pucD mutant versus wild-type Veillonella parvula SKV38 spent medium without drug, positive-mode HILIC

Veillonella parvula, a gut anaerobe linked to inflammatory bowel disease, can break down purines. pucD belongs to a gene cluster for purine catabolism, with a role in the oxidation of xanthine. A pucD insertion mutant and the wild-type strain were grown without drug in a complex yeast extract and casitone medium with nitrate, and spent medium was profiled by positive-mode HILIC LC-MS.

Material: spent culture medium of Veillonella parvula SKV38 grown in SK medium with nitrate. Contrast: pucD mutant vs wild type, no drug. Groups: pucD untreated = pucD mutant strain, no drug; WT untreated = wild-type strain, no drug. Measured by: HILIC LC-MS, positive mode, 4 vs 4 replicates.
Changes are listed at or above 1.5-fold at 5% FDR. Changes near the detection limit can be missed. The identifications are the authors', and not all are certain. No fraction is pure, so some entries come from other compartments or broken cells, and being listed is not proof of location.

Of 135 compounds compared, 1 was higher and none lower in “pucD untreated” than in “WT untreated”.

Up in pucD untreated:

| compound | factor | q |
| --- | --- | --- |
| Xanthine | 32x | 0.02 |

Xanthine built up strongly in medium of the mutant, as expected if xanthine oxidation is blocked. A similar buildup in an independent xdh mutant supports a link to this pathway rather than to clonal drift.